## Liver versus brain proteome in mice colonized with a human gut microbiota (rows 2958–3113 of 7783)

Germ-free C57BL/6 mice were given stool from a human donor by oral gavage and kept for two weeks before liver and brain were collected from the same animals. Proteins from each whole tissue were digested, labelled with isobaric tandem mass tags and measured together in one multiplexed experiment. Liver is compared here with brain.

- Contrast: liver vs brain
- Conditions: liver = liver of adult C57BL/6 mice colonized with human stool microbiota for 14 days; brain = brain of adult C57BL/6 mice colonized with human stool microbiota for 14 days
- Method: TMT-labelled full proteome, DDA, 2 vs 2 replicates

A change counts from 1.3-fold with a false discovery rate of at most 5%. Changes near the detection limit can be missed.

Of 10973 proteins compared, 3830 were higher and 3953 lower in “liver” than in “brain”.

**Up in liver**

| gene | name | factor | consistent replicates |
| --- | --- | --- | --- |
| Abcb10 | ATP-binding cassette sub-family B member 10, mitochondrial | 2.3x | 2/2 |
| Pex16 | Peroxisomal membrane protein PEX16 | 2.3x | 2/2 |
| Arid5a | AT-rich interactive domain-containing protein 5A | 2.3x | 2/2 |
| Cdk2 | Cyclin-dependent kinase 2 | 2.3x | 2/2 |
| Gstm7 | Glutathione S-transferase Mu 7 | 2.3x | 2/2 |
| Itgal | Integrin alpha-L | 2.3x | 2/2 |
| Tmed2 | Transmembrane emp24 domain-containing protein 2 | 2.3x | 2/2 |
| Serpind1 | Heparin cofactor 2 | 2.3x | 2/2 |
| Pf4 | Platelet factor 4 | 2.3x | 2/2 |
| Apeh | Acylamino-acid-releasing enzyme | 2.3x | 2/2 |
| Rpl5 | Large ribosomal subunit protein uL18 | 2.3x | 2/2 |
| Ubxn4 | UBX domain-containing protein 4 | 2.3x | 2/2 |
| Ldah | Lipid droplet-associated hydrolase | 2.3x | 2/2 |
| Srp9 | Signal recognition particle 9 kDa protein | 2.3x | 2/2 |
| Timm21 | Mitochondrial import inner membrane translocase subunit Tim21 | 2.3x | 2/2 |
| Paxx | Protein PAXX | 2.3x | 2/2 |
| Apool | MICOS complex subunit Mic27 | 2.3x | 2/2 |
| Gm11437 | Uncharacterized protein C17orf78 homolog | 2.3x | 2/2 |
| Scnn1g | Epithelial sodium channel subunit gamma | 2.3x | 2/2 |
| Pex14 | Peroxisomal membrane protein PEX14 | 2.3x | 2/2 |
| Nhlrc3 | NHL repeat-containing protein 3 | 2.3x | 2/2 |
| Hsd3b7 | 3 beta-hydroxysteroid dehydrogenase type 7 | 2.3x | 2/2 |
| Tbxas1 | Thromboxane-A synthase | 2.3x | 2/2 |
| Lyz1 | Lysozyme C-1 | 2.3x | 2/2 |
| Colec10 | Collectin-10 | 2.3x | 2/2 |
| Cyp2c55 | Cytochrome P450 2C55 | 2.3x | 2/2 |
| Srp19 | Signal recognition particle 19 kDa protein | 2.3x | 2/2 |
| Tnfaip8l1 | Tumor necrosis factor alpha-induced protein 8-like protein 1 | 2.3x | 2/2 |
| Tecr | Very-long-chain enoyl-CoA reductase | 2.3x | 2/2 |
| Ascc1 | Activating signal cointegrator 1 complex subunit 1 | 2.3x | 2/2 |
| Stat6 | Signal transducer and transcription activator 6 | 2.3x | 2/2 |
| Isoc1 | Isochorismatase domain-containing protein 1 | 2.3x | 2/2 |
| Ergic3 | Endoplasmic reticulum-Golgi intermediate compartment protein 3 | 2.3x | 2/2 |
| Pdlim5 | PDZ and LIM domain protein 5 | 2.3x | 2/2 |
| Lbp | Lipopolysaccharide-binding protein | 2.3x | 2/2 |
| Mcl1 | Induced myeloid leukemia cell differentiation protein Mcl-1 homolog | 2.3x | 2/2 |
| Mpdu1 | Mannose-P-dolichol utilization defect 1 protein | 2.3x | 2/2 |
| Stat1 | Signal transducer and activator of transcription 1 | 2.3x | 2/2 |
| Pank3 | Pantothenate kinase 3 | 2.3x | 2/2 |
| Bdh1 | D-beta-hydroxybutyrate dehydrogenase, mitochondrial | 2.3x | 2/2 |
| Rnf213 | E3 ubiquitin-protein ligase RNF213 | 2.3x | 2/2 |
| Pex10 | Peroxisome biogenesis factor 10 | 2.3x | 2/2 |
| Stard13 | StAR-related lipid transfer protein 13 | 2.3x | 2/2 |
| Slc30a7 | Zinc transporter 7 | 2.3x | 2/2 |
| Reep3 | Receptor expression-enhancing protein 3 | 2.3x | 2/2 |
| Alg5 | Dolichyl-phosphate beta-glucosyltransferase | 2.3x | 2/2 |
| Hbb-y | Hemoglobin subunit epsilon-Y2 | 2.3x | 2/2 |
| Pgghg | Protein-glucosylgalactosylhydroxylysine glucosidase | 2.3x | 2/2 |
| Txlng | Gamma-taxilin | 2.3x | 2/2 |
| Pgls | 6-phosphogluconolactonase | 2.3x | 2/2 |
| Aprt | Adenine phosphoribosyltransferase | 2.3x | 2/2 |
| Rarres1 | Retinoic acid receptor responder (tazarotene-induced) 1 | 2.3x | 2/2 |
| Slc35g1 | Solute carrier family 35 member G1 | 2.3x | 2/2 |
| Eprs1 | Bifunctional glutamate/proline--tRNA ligase | 2.3x | 2/2 |
| Abhd18 | Protein ABHD18 | 2.3x | 2/2 |
| Slc35a3 | UDP-N-acetylglucosamine transporter | 2.3x | 2/2 |
| Mrps5 | Small ribosomal subunit protein uS5m | 2.3x | 2/2 |
| Col6a1 | Collagen alpha-1(VI) chain | 2.3x | 2/2 |
| Gtpbp6 | Putative GTP-binding protein 6 | 2.3x | 2/2 |
| Hps6 | BLOC-2 complex member HPS6 | 2.2x | 2/2 |
| Sik1 | Serine/threonine-protein kinase SIK1 | 2.2x | 2/2 |
| Spout1 | 28S rRNA (uridine-N(3))-methyltransferase | 2.2x | 2/2 |
| Ahsp | Alpha-hemoglobin-stabilizing protein | 2.2x | 2/2 |
| Afg3l1 | Mitochondrial inner membrane m-AAA protease component AFG3L1 | 2.2x | 2/2 |
| Sp110 | Sp110 nuclear body protein | 2.2x | 2/2 |
| Cyp24a1 | 1,25-dihydroxyvitamin D(3) 24-hydroxylase, mitochondrial | 2.2x | 2/2 |
| Cinp | Cyclin-dependent kinase 2-interacting protein | 2.2x | 2/2 |
| Lad1 | Ladinin-1 | 2.2x | 2/2 |
| Nagpa | N-acetylglucosamine-1-phosphodiester alpha-N-acetylglucosaminidase | 2.2x | 2/2 |
| Apoe | Apolipoprotein E | 2.2x | 2/2 |
| Pde4c | 3',5'-cyclic-AMP phosphodiesterase 4C | 2.2x | 2/2 |
| P01629 | Ig kappa chain V-II region 2S1.3 | 2.2x | 2/2 |
| Gimd1 | GTPase IMAP family member GIMD1 | 2.2x | 2/2 |
| Hdhd3 | Haloacid dehalogenase-like hydrolase domain-containing protein 3 | 2.2x | 2/2 |
| P3h3 | Prolyl 3-hydroxylase 3 | 2.2x | 2/2 |
| Slc34a2 | Sodium-dependent phosphate transport protein 2B | 2.2x | 2/2 |
| Emilin1 | EMILIN-1 | 2.2x | 2/2 |
| Prelid3b | PRELI domain containing protein 3B | 2.2x | 2/2 |

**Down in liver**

| gene | protein name | factor | consistent replicates |
| --- | --- | --- | --- |
| Mpz | Myelin protein P0 | 2.8x | 2/2 |
| Lysmd1 | LysM and putative peptidoglycan-binding domain-containing protein 1 | 2.8x | 2/2 |
| Dctn1 | Dynactin subunit 1 | 2.8x | 2/2 |
| Otub1 | Ubiquitin thioesterase OTUB1 | 2.8x | 2/2 |
| Mdh1b | Putative malate dehydrogenase 1B | 2.8x | 2/2 |
| Thra | Thyroid hormone receptor alpha | 2.8x | 2/2 |
| Fmn2 | Formin-2 | 2.8x | 2/2 |
| Trim2 | Tripartite motif-containing protein 2 | 2.8x | 2/2 |
| Ehbp1 | EH domain-binding protein 1 | 2.8x | 2/2 |
| Q3UE31 | Uncharacterized protein KIAA0930 homolog | 2.8x | 2/2 |
| Ppp2r1a | Serine/threonine-protein phosphatase 2A 65 kDa regulatory subunit A alpha isoform | 2.8x | 2/2 |
| Calb1 | Calbindin | 2.8x | 2/2 |
| Arl3 | ADP-ribosylation factor-like protein 3 | 2.8x | 2/2 |
| Tph2 | Tryptophan 5-hydroxylase 2 | 2.8x | 2/2 |
| Yjefn3 | YjeF N-terminal domain-containing protein 3 | 2.8x | 2/2 |
| Glcci1 | Glucocorticoid-induced transcript 1 protein | 2.8x | 2/2 |
| Tnik | Traf2 and NCK-interacting protein kinase | 2.8x | 2/2 |
| Snx30 | Sorting nexin-30 | 2.8x | 2/2 |
| Kcnd1 | A-type voltage-gated potassium channel KCND1 | 2.8x | 2/2 |
| Shf | SH2 domain-containing adapter protein F | 2.8x | 2/2 |
| Uxt | Protein UXT | 2.8x | 2/2 |
| Hdac11 | Histone deacetylase 11 | 2.8x | 2/2 |
| Jam2 | Junctional adhesion molecule B | 2.8x | 2/2 |
| Arhgap32 | Rho GTPase-activating protein 32 | 2.8x | 2/2 |
| Dctn2 | Dynactin subunit 2 | 2.8x | 2/2 |
| Lbh | Protein LBH | 2.8x | 2/2 |
| Palm3 | Paralemmin-3 | 2.8x | 2/2 |
| Sh3gl1 | Endophilin-A2 | 2.8x | 2/2 |
| Tmem263 | Transmembrane protein 263 | 2.8x | 2/2 |
| Rufy2 | RUN and FYVE domain-containing protein 2 | 2.8x | 2/2 |
| Ca7 | Carbonic anhydrase 7 | 2.8x | 2/2 |
| C1qb | Complement C1q subcomponent subunit B | 2.8x | 2/2 |
| Grik3 | Glutamate receptor ionotropic, kainate 3 | 2.8x | 2/2 |
| Grid1 | Glutamate receptor ionotropic, delta-1 | 2.8x | 2/2 |
| Rac1 | Ras-related C3 botulinum toxin substrate 1 | 2.8x | 2/2 |
| Dnm1l | Dynamin-1-like protein | 2.8x | 2/2 |
| Noct | Nocturnin | 2.8x | 2/2 |
| Hrh1 | Histamine H1 receptor | 2.8x | 2/2 |
| Kcnc1 | Voltage-gated potassium channel KCNC1 | 2.8x | 2/2 |
| Khdrbs3 | KH domain-containing, RNA-binding, signal transduction-associated protein 3 | 2.8x | 2/2 |
| Dock3 | Dedicator of cytokinesis protein 3 | 2.8x | 2/2 |
| Eml1 | Echinoderm microtubule-associated protein-like 1 | 2.8x | 2/2 |
| Dmtn | Dematin | 2.8x | 2/2 |
| Ppp1r14a | Protein phosphatase 1 regulatory subunit 14A | 2.8x | 2/2 |
| Cpt1c | Palmitoyl thioesterase CPT1C | 2.8x | 2/2 |
| Ptpdc1 | Protein tyrosine phosphatase domain-containing protein 1 | 2.8x | 2/2 |
| Cyth1 | Cytohesin-1 | 2.8x | 2/2 |
| Limd2 | LIM domain-containing protein 2 | 2.8x | 2/2 |
| Grik2 | Glutamate receptor ionotropic, kainate 2 | 2.8x | 2/2 |
| Tmprss2 | Transmembrane protease serine 2 | 2.8x | 2/2 |
| Gan | Gigaxonin | 2.8x | 2/2 |
| Wfs1 | Wolframin | 2.8x | 2/2 |
| Gal3st3 | Galactose-3-O-sulfotransferase 3 | 2.7x | 2/2 |
| Agap3 | Arf-GAP with GTPase, ANK repeat and PH domain-containing protein 3 | 2.7x | 2/2 |
| Tmem163 | Transmembrane protein 163 | 2.7x | 2/2 |
| Ncoa7 | Nuclear receptor coactivator 7 | 2.7x | 2/2 |
| Vdac1 | Non-selective voltage-gated ion channel VDAC1 | 2.7x | 2/2 |
| Ralgps1 | Ras-specific guanine nucleotide-releasing factor RalGPS1 | 2.7x | 2/2 |
| Epha4 | Ephrin type-A receptor 4 | 2.7x | 2/2 |
| Mvb12b | Multivesicular body subunit 12B | 2.7x | 2/2 |
| Ophn1 | Oligophrenin-1 | 2.7x | 2/2 |
| Nrip1 | Nuclear receptor-interacting protein 1 | 2.7x | 2/2 |
| Ankrd34b | Ankyrin repeat domain-containing protein 34B | 2.7x | 2/2 |
| Limch1 | LIM and calponin homology domains-containing protein 1 | 2.7x | 2/2 |
| Rasa3 | Ras GTPase-activating protein 3 | 2.7x | 2/2 |
| Matn4 | Matrilin-4 | 2.7x | 2/2 |
| Kcnq3 | Potassium voltage-gated channel subfamily KQT member 3 | 2.7x | 2/2 |
| Dock9 | Dedicator of cytokinesis protein 9 | 2.7x | 2/2 |
| Eif5a2 | Eukaryotic translation initiation factor 5A-2 | 2.7x | 2/2 |
| Fn3k | Fructosamine-3-kinase | 2.7x | 2/2 |
| Ksr1 | Kinase suppressor of Ras 1 | 2.7x | 2/2 |
| Coro6 | Coronin-6 | 2.7x | 2/2 |
| Prrt1 | Proline-rich transmembrane protein 1 | 2.7x | 2/2 |
| Tmod1 | Tropomodulin-1 | 2.7x | 2/2 |
| Brsk2 | Serine/threonine-protein kinase BRSK2 | 2.7x | 2/2 |
| Tacc1 | Transforming acidic coiled-coil-containing protein 1 | 2.7x | 2/2 |
| Chd5 | Chromodomain-helicase-DNA-binding protein 5 | 2.7x | 2/2 |
| Rragb | Ras-related GTP-binding protein B | 2.7x | 2/2 |